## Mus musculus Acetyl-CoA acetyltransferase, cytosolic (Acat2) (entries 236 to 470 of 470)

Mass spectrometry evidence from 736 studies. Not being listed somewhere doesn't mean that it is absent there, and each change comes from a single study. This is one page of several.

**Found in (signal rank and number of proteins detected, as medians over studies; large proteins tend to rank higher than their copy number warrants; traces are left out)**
Hoxb8-derived macrophages	rank 1900 of 5100 (2 studies, 1800 to 2000)
reticulocytes	rank 1200 of 2000 (1 study)
induced regulatory T cells	rank 1600 of 3800 (1 study)
small intestine epithelium	rank 1700 of 4200 (2 studies, 1600 to 1800)
left atrium	rank 2000 of 5500 (1 study)
muscle stem cells	rank 2000 of 5900 (2 studies, 2000 to 2100)
lung tumor-derived cells	rank 1200 of 2000 (1 study)
primary myoblasts	rank 1900 of 5000 (2 studies, 1800 to 2000)
lens fiber cells	rank 1300 of 2400 (1 study)
Hoxb8-FL cells	rank 1400 of 2600 (1 study)
T cells	rank 2200 of 6100 (3 studies, 620 to 2200)
activated splenocytes	rank 2000 of 5000 (1 study)
Th17 cells	rank 1900 of 4600 (2 studies, 820 to 3000)
MH22a cells	rank 2300 of 6300 (1 study)
rectus femoris muscle	rank 1500 of 2700 (1 study)
quadriceps muscle	rank 1900 of 4200 (2 studies, 750 to 3100)
kidney abscess (Mus musculus with Staphylococcus aureus)	rank 1300 of 2100 (1 study)
alveolar macrophages	rank 1900 of 4000 (1 study)
1-cell embryo	rank 1500 of 2500 (1 study)
pancreatic islets	rank 2500 of 7200 (4 studies, 1500 to 3800)
colon epithelial cells	rank 2100 of 4700 (5 studies, 1300 to 2900)
oocytes and preimplantation embryos	rank 1500 of 2600 (1 study)
B16 cells	rank 2300 of 5600 (1 study)
muscle satellite cells	rank 1600 of 2700 (1 study)
intestinal crypts	rank 1900 of 4100 (1 study)
urine	rank 1400 of 2000 (1 study)
hematopoietic progenitor cells	rank 2500 of 6600 (1 study)
bone marrow monocytes	rank 2000 of 4100 (1 study)
microglia	rank 2500 of 6300 (7 studies, 2000 to 3300)
naive CD4+ T cells	rank 2000 of 3800 (3 studies, 1600 to 2400)
bone marrow neutrophils	rank 2100 of 4200 (1 study)
lymph node T cells	rank 2700 of 7000 (1 study)
RAW264.7 cells (Mus musculus with Streptococcus suis)	rank 1700 of 2800 (1 study)
2-cell embryo	rank 1500 of 2200 (1 study)
skeletal muscle	rank 2100 of 4200 (6 studies, 1600 to 2500)
hippocampal graft (Homo sapiens with Mus musculus)	rank 2900 of 7600 (1 study)
muscle-tendon junction	rank 1900 of 3400 (1 study)
lung neutrophils	rank 2100 of 4200 (1 study)
muscle	rank 1900 of 3500 (1 study)
bone marrow-derived dendritic cells	rank 1800 of 2900 (2 studies, 1500 to 2000)
pelvis	rank 2600 of 6100 (1 study)
femur	rank 2600 of 6200 (1 study)
brain endothelial cells	rank 2300 of 4900 (4 studies, 1800 to 2800)
calvaria	rank 2300 of 4600 (1 study)
peritoneal macrophages	rank 2900 of 6800 (1 study)
ML-1 cells	rank 2900 of 7000 (1 study)
forearm bone	rank 2800 of 6400 (1 study)
liver sinusoidal endothelial cells	rank 2900 of 6500 (1 study)
heart	rank 2700 of 5500 (9 studies, middle half 1700 to 3300)
peritoneal mast cells	rank 2600 of 4700 (1 study)
cortical thymic epithelial cells	rank 2100 of 2900 (1 study)
splenic red pulp macrophages	rank 3100 of 6400 (1 study)
cortical GFP-negative cells	rank 2700 of 4700 (1 study)
left ventricle	rank 2900 of 5100 (2 studies, 2300 to 3400)
right ventricle	rank 2900 of 5000 (2 studies, 2400 to 3400)
E0771 cells	rank 3200 of 6000 (1 study)
activated CD4+ T cells	rank 2900 of 4600 (2 studies, 2700 to 3000)
LLC cells	rank 3100 of 5500 (1 study)
glomerular endothelial cells	rank 2700 of 4000 (1 study)
peritoneal exudate cells	rank 3000 of 4700 (1 study)
gastrocnemius muscle	rank 2800 of 4100 (3 studies, 2300 to 2800)
heart left ventricle	rank 3200 of 5000 (3 studies, 2600 to 3500)
mammary xenograft tumor (Homo sapiens with Mus musculus)	rank 4100 of 8100 (1 study)
thalamus	rank 3500 of 5200 (2 studies, 1000 to 6100)
diaphragm	rank 4300 of 6100 (1 study)
podocytes	rank 4900 of 7400 (1 study)
glomeruli	rank 6600 of 9700 (1 study)

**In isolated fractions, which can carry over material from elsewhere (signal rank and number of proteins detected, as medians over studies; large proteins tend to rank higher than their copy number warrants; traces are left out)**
liver, nuclear extract	rank 120 of 6500 (1 study)
cortical neurons, axons	rank 61 of 1100 (1 study)
liver, cytoplasm	rank 180 of 6600 (1 study)
hepatocytes, culture medium	rank 92 of 1400 (1 study)
liver, extracellular vesicles	rank 110 of 1400 (1 study)
cortical cultures, culture medium (Mus musculus with Human alphaherpesvirus 1)	rank 160 of 2600 (1 study)
cortical cultures, culture medium	rank 180 of 2500 (1 study)
liver, membranes	rank 210 of 3500 (1 study)
primary hepatocytes, culture medium	rank 210 of 2900 (1 study)
cortical neuron neurites, neurites	rank 270 of 4500 (1 study)
mesothelial cells, cytosol	rank 330 of 4200 (1 study)
9091 pancreatic cancer cells, culture medium	rank 280 of 2700 (1 study)
C2C12 cells, cytoplasm	rank 450 of 6900 (1 study)
kidney, nuclear extract	rank 460 of 7200 (1 study)
frontal cortex, synaptosomes	rank 300 of 3000 (1 study)
cancer-associated fibroblasts, culture medium	rank 360 of 3400 (1 study)
cortical neuron soma, soma	rank 480 of 5800 (1 study)
hippocampus, cytosol	rank 640 of 7800 (1 study)
cerebral cortex, cytosol	rank 710 of 8200 (1 study)
hepatic stellate cells, cytosol	rank 470 of 3100 (1 study)
cerebellar neurons, axons	rank 300 of 1100 (1 study)
MIN6 cells, culture medium	rank 300 of 1100 (1 study)
iKras PDAC cells, OOPS organic phase	rank 460 of 2600 (1 study)
4T1 cells, extracellular vesicles	rank 310 of 1100 (1 study)
pancreatic cancer cells, culture medium	rank 500 of 2800 (1 study)
primary hepatocytes, insoluble fraction	rank 450 of 2200 (1 study)
cortical neurons, membranes	rank 450 of 2100 (1 study)
fibroblasts, culture medium	rank 440 of 1900 (2 studies, 420 to 460)
8661 pancreatic cancer cells, culture medium	rank 540 of 2600 (1 study)
small intestinal epithelial cells, cytosol	rank 820 of 4900 (1 study)
cerebral cortex, synaptosomes	rank 1000 of 8100 (1 study)
lung, nuclear extract	rank 1000 of 7400 (1 study)
primary myoblasts, cytoplasm	rank 740 of 3800 (1 study)
iKras PDAC cells, RNA-bound proteins (OOPS interface)	rank 580 of 2200 (1 study)
bone marrow, cytoplasm	rank 1100 of 7300 (1 study)
bone marrow, membranes	rank 1200 of 8900 (1 study)
embryonic stem cells, cytosol	rank 780 of 3300 (1 study)
gonadal white adipocytes, culture medium	rank 1100 of 6900 (1 study)
liver, mitochondria	rank 730 of 2700 (1 study)
inferior colliculus, synaptosome-enriched P2 fraction	rank 1000 of 4700 (1 study)
synaptosomes	rank 800 of 3000 (1 study)
cerebral cortex, synaptoneurosomes	rank 1400 of 8600 (1 study)
stem cells, chromatin	rank 1000 of 4300 (1 study)
embryonic stem cells, nucleus	rank 1000 of 4200 (1 study)
astrocytes, culture medium	rank 960 of 3400 (1 study)
T-cell blasts, exosomes	rank 1000 of 3500 (1 study)
pancreas, soluble fraction	rank 1100 of 4000 (1 study)
bone marrow neutrophils, neutrophil extracellular traps (Mus musculus with SFTS virus)	rank 1100 of 4200 (1 study)
hippocampus, synaptosomes	rank 1400 of 6600 (2 studies)
striatum, synaptosomes	rank 1900 of 7800 (1 study)

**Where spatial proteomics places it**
cytosol	E14TG2a cells
cytoplasm	liver

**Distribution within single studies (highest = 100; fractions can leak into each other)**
skeletal muscle 100, liver 67, heart 51, kidney 45, down to spleen 26
thymus 100, kidney 98, spleen 40, lung 38
tendon 100, muscle-tendon junction 34, skeletal muscle 26
BV-2 cells 100, cultured microglia 31, microglia 24
liver 100, kidney 63, brain 53
sciatic nerve 100, dorsal spinal cord 76, dorsal root ganglion 56, paw skin 42
fractions of neural stem cells: cytosol 100, whole 47, nucleus 4
tectum 100, hippocampus 94, frontal cortex 81, striatum 80, down to cerebellum 46
fractions of 4T1 cells: large extracellular vesicles 100, 2800 g pellet 96, small extracellular vesicles 42, blebbisomes 35, down to motile vesicles 35

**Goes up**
low-quality vs standard-quality feeder layer, medium at 6 h — conditioned medium of lethally irradiated mouse 3T3-J2 fibroblast feeder cells — 1.8× (n=3)
trametinib plus nintedanib (3 days) vs untreated — secreted proteins in concentrated culture supernatant of mouse 9091 pancreatic cancer cells — 2.5× (n=3)
angiotensin II infusion vs saline — aorta segments of adult male Apoe-/- mice — 1.7× (n=48)
smooth muscle Srf knockout vs Cre-negative control — whole aorta of Srf-floxed mice treated with tamoxifen — 1.7× (n=6)
TLR9 ligand added vs none, in Rock1 knockout B cells stimulated with anti-IgM and anti-CD40 — splenic CD23+ B cells from mice, purified and stimulated in vitro — 1.3× (n=4)
anti-CD40 + IL-4 (40 h) vs naive — B cells purified from lymph nodes of adult C57BL/6 mice — 2.2× (n=3)
anti-IgM (40 h) vs naive — B cells purified from lymph nodes of adult C57BL/6 mice — 1.5× (n=3)
anti-IgM + anti-CD40 (40 h) vs naive — B cells purified from lymph nodes of adult C57BL/6 mice — 2.6× (n=3)
anti-IgM + anti-CD40 + IL-4 (40 h) vs naive — B cells purified from lymph nodes of adult C57BL/6 mice — 3.2× (n=3)
anti-IgM + IL-4 (40 h) vs naive — B cells purified from lymph nodes of adult C57BL/6 mice — 2.6× (n=3)
5 days after Trypanosoma brucei brucei infection vs before infection, in haptoglobin-knockout mice — blood plasma of haptoglobin-knockout mice — 5.4× (n=4)
methyl beta-cyclodextrin (24 h) vs vehicle — membrane fraction of bone marrow cells from INR leukemic mice cultured ex vivo — 1.6× (n=3)
LPS (24 h) vs untreated, wild type — bone marrow-derived macrophages from mice — quantified only in WT LPS 24h (n=3)
Pex2 knockout vs control — cerebral cortex of 10-day-old mice — 1.6× (n=5)
2i + LIF medium vs serum + LIF medium — chromatin purified by SPACE from 46C mouse embryonic stem cells — 1.6× (n=2)
96 h vs 0 h — mouse embryonic stem cell-derived gastruloids — 1.8× (n=3)
120 h vs 0 h — mouse embryonic stem cell-derived gastruloids — 2× (n=3)
48 h vs 0 h — mouse embryonic stem cell-derived gastruloids — 1.8× (n=3)
72 h vs 0 h — mouse embryonic stem cell-derived gastruloids — 2.5× (n=3)
4 weeks vs 1 week of age — kidney of C57BL/6J mice — 1.6× (n=10)
NPLC0393 vs no NPLC0393, both with CCl4 — liver of male C57BL/6 mice — 1.3× (n=3)
4 weeks vs 1 week of age — liver of C57BL/6J mice — 2.3× (n=10)
450 mOsm/l medium vs 350 mOsm/l control, both at 37 °C — quiescent primary lung fibroblasts from mice, grown to confluence in culture — 1.4× (n=2)
IgE and IL-4 vs untreated — cultured primary mouse mast cells — 1.6× (n=4)
IL-4 and IL-33 vs untreated — cultured primary mouse mast cells — 1.7× (n=4)
IgE, IL-4 and IL-33 vs untreated — cultured primary mouse mast cells — 2.2× (n=4)
lean-mouse adipocyte EVs (SEC) vs vehicle — SILAC heavy-labelled mouse MIN6 insulinoma cells — 1.9× (n=4)
lean-mouse adipocyte EVs (ultracentrifugation) vs vehicle — SILAC heavy-labelled mouse MIN6 insulinoma cells — 1.8× (n=4)
obese-mouse adipocyte EVs (ultracentrifugation) vs vehicle — SILAC heavy-labelled mouse MIN6 insulinoma cells — 1.7× (n=4)
BB94 vs DMSO — conditioned medium of cultured pancreatic cancer cells derived from KPCP mouse tumors — 1.7× (n=3)
fluvastatin pre-treatment vs none, both LPS + IL-4 in normal medium — splenic B cells from adult C57BL/6J mice — 1.8× (n=4)
cold (5 °C) vs thermoneutral (30 °C), 3 weeks — subcutaneous white adipose tissue of male C57BL/6J mice — 2.3× (n=5)
5% protein vs 20% protein diet, both high-carbohydrate, wild type — white adipose tissue of mice — 1.8× (n=4)

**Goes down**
Lactobacillus reuteri lysate vs untreated, day 8 of differentiation — 3T3-L1 adipocytes differentiated in culture — 1.9× (n=4)
Eif4a1 knockout vs wild type — splenic B cells from Cd23-cre mice activated for 24 h on CD40L-expressing feeder cells with IL-4 — 2.2× (n=3)
rapamycin vs no rapamycin, both with anti-IgM + anti-CD40 + IL-4 — primary B cells from mouse lymph nodes, activated in culture — 1.6× (n=3)
4 weeks vs 1 week of age — brain of C57BL/6J mice — 2× (n=9)
3 months vs 1 month old, wild type — crude synaptic vesicle fraction from brains of mice — 1.6× (n=3)
high-fat diet vs normal chow diet — interscapular brown adipose tissue of mice — 2× (n=4)
12 weeks high-fat diet vs chow diet, in wild type — brown adipose tissue of mice — 1.6× (n=4)
diet-induced obesity (high-fat diet) vs normal chow control — brown adipose tissue of adult male C57BL/6J mice — 1.6× (n=6)
CD3/CD28 activation for 24 h vs non-stimulated, empty vector — primary CD4+ T cells from mice transduced with an empty vector — 2× (n=4)
CD3/CD28 activation for 48 h vs non-stimulated, empty vector — primary CD4+ T cells from mice transduced with an empty vector — 2.3× (n=4)
wild-type C. rodentium-attached cells (6 dpi) vs uninfected — EpCAM+ colonic epithelial cells sorted from distal colon of C57BL/6 mice — 2× (n=3)
CRM12 C. rodentium-attached cells (6 dpi) vs uninfected — EpCAM+ colonic epithelial cells sorted from distal colon of C57BL/6 mice — 1.8× (n=3)
C. rodentium-attached vs non-attached cells, CRM12 infection at 6 dpi — EpCAM+ colonic epithelial cells sorted from distal colon of C57BL/6 mice — 1.5× (n=3)
Usp30 knockout vs wild type, IL-2 maintained — in vitro activated cytotoxic T lymphocytes from mouse, maintained in IL-2 — 1.7× (n=4)
Usp30 knockout vs wild type, both restimulated with anti-CD3 for 4.5 h — in vitro activated cytotoxic T lymphocytes from mouse, maintained in IL-2 — 1.7× (n=4)
Usp30 knockout vs wild type, both restimulated with anti-CD3 for 4.5 h plus cycloheximide — in vitro activated cytotoxic T lymphocytes from mouse, maintained in IL-2 — 1.8× (n=4)
CYLD-deficient vs wild-type, day 3 of reprogramming — mouse embryonic fibroblasts and early iPSC colonies during reprogramming with Yamanaka factors — 2.7× (n=3)
CYLD-deficient vs wild-type, day 4 of reprogramming — mouse embryonic fibroblasts and early iPSC colonies during reprogramming with Yamanaka factors — 3.5× (n=3)
Clpp knockout plus Lonp1 knockdown vs control — immortalized mouse embryonic fibroblasts — 1.6× (n=3)
CLPP siRNA vs non-targeting control siRNA — mouse embryonic fibroblasts — 1.5× (n=4)
2iL to serum/LIF for 3 days vs 2iL — mouse E14Tg2a embryonic stem cells — 1.6× (n=3)
8 weeks high-fat diet vs 8 weeks regular chow — epididymal visceral white adipose tissue of mice — 4× (n=5)
Elp3 knockout vs control, both DMSO — mouse EPP2 pancreatic cancer cells with doxycycline-induced Cas9 — 1.7× (n=5)
Ctu1 knockout vs control, both with 50 nM rapamycin — mouse EPP2 pancreatic cancer cells with doxycycline-induced Cas9 — 1.7× (n=5)
Elp3 knockout vs control, both with 50 nM rapamycin — mouse EPP2 pancreatic cancer cells with doxycycline-induced Cas9 — 1.9× (n=5)
medium from Atg7 knockout adipocytes vs medium from wild type adipocytes, both on high-fat diet — medium conditioned for 24 h by gonadal white adipose tissue adipocytes from high-fat-diet-fed mice — 1.6× (n=4)
day 4 neutrophils vs day 0 progenitors, control cells — neutrophils differentiated from mouse Hoxb8 cells for 4 days vs mouse Hoxb8 cell-derived progenitors, before differentiation — 2× (n=3)
high-fat diet-induced obesity vs chow-fed control — inguinal white adipose tissue of adult male C57BL/6J mice — 1.6× (n=5)
wild-type Citrobacter rodentium infection vs uninfected — intestinal epithelial cells isolated from the colon of mice — 1.4× (n=2)
unilateral ureteral obstruction vs sham operation — kidney of adult mice — 2.1× (n=5)
postnatal day 1 vs embryonic day 15.5, wild type — whole lenses of postnatal day 1 C57BL/6J mice vs whole lenses of embryonic day 15.5 C57BL/6J mice — 1.3× (n=3)
DEN-induced tumor vs saline-treated liver — mitochondria isolated from liver of adult C3H/HeJ mice — 2.6× (n=8)
DEN-induced tumor vs nontumor tissue of DEN-treated mice — mitochondria isolated from liver of adult C3H/HeJ mice — 1.7× (n=9)
Apc/Smad4 intestinal cancer cachexia vs wild-type littermates, females — liver of C57BL/6N-background mice — 1.4× (n=2)
SEKI melanoma xenograft cachexia vs tumour-free controls, females — liver of BALB/c nude mice — 1.5× (n=2)
CCl4 vs olive oil control — liver of male C57BL/6 mice — 1.5× (n=3)
MYC-driven hepatocellular carcinoma (MYC on) vs normal liver (MYC off) — liver of LAP-tTA/tetO-MYC mice — 4.5× (n=9)
liver-specific Lonp1 knockout vs wild type — liver of mice — 2.3× (n=3)
Mettl9 knockout vs wild type — neural stem cells differentiated in culture from mouse E14 embryonic stem cells — 1.6× (n=3)
valinomycin vs vehicle — mouse NIH-3T3 fibroblasts — 1.9× (n=3)
cycloheximide vs control — mouse NIH/3T3 fibroblasts — 1.8× (n=4)
IFN-γ activation vs resting — phagosomes isolated from RAW264.7 mouse macrophages — 1.9× (n=3)
LPS (24 h) vs untreated — mouse RAW 264.7 macrophage cells — 1.8× (n=3)
14-week-old vs 4-week-old females — sciatic nerve of C57BL/6J mice — 1.6× (n=3)
R6/2 vs non-carrier, both with astrocyte-targeted ZFP — striatum of mice — 1.6× (n=3)
glutamatergic neuron-specific Fbxo7 knockout vs wild type — synaptic membrane fraction from striatum of mice — 2.3× (n=3)
hypoxia vs normoxia, wild type — murine T cells — 1.6× (n=4)
high-fat diet vs control diet — visceral white adipose tissue of adult male C57BL/6 mice — 1.6× (n=6)

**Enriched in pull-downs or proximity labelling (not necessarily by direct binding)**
hydroxylamine-treated vs no-hydroxylamine control, untreated cells — acyl-biotin exchange pull-downs from immortalized mouse bone marrow-derived macrophages — 2.9× (n=3)
hydroxylamine-treated vs no-hydroxylamine control, LPS-stimulated cells — acyl-biotin exchange pull-downs from immortalized mouse bone marrow-derived macrophages — 2.8× (n=3)

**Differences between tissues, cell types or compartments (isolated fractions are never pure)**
MoVes vs large EVs — extracellular vesicles from mouse 4T1 breast cancer cells — 3.3× lower (n=3)
brain capillary fraction vs whole brain lysate — Mus musculus — 16× lower (n=4)
isolated brain endothelial cells vs full brain tissue — Mus musculus — 3.9× lower (n=4)
cerebellum vs frontal cortex — Mus musculus — 1.7× lower (n=8)
GFP-positive interneurons vs GFP-negative cells, both sham — Mus musculus — 1.5× higher (n=6)
distal vs proximal colon epithelium — Mus musculus — 1.6× higher (n=4)
nuclear extract vs cytosolic fraction — fractions of E14 mouse embryonic stem cells — 5.8× lower (n=2)
heart vs skeletal muscle — Mus musculus — 2.4× lower (n=4)
kidney vs liver, ZT4 — Mus musculus nuclear extract — 4× lower (n=3)
kidney vs liver, ZT7 — Mus musculus nuclear extract — 3.8× lower (n=3)
kidney vs liver, ZT10 — Mus musculus nuclear extract — 4.6× lower (n=3)
lobule layer 8 vs lobule layer 1 — hepatocytes sorted by CD73 and E-cadherin from mouse liver — 1.5× higher (n=5)
liver vs brain — Mus musculus — 1.9× higher (n=2)
lung vs kidney — Mus musculus — 2.9× lower (n=3)
lung vs liver, ZT7 — Mus musculus nuclear extract — 5.7× lower (n=3)
lung vs liver, ZT10 — Mus musculus nuclear extract — 25× lower (n=3)
nucleus vs whole cell input — mouse neural stem cells — 13× lower (n=4)
nucleus vs cytosol — mouse neural stem cells — 27× lower (n=4)
pDC vs cDC1 — Mus musculus — 2× higher (n=4)
pDC vs cDC2 — Mus musculus — 1.9× higher (n=4)
right atrium vs right ventricle — heart tissue of mice — 1.9× higher (n=3)
exosomes vs parental cell lysate — Mus musculus T-cell blasts — 2.1× higher (n=3)
tendon vs central muscle — soleus muscle of mice, dissected into parts — 3.1× higher (n=4)
thymus vs spleen — Mus musculus — 2.1× higher (n=3)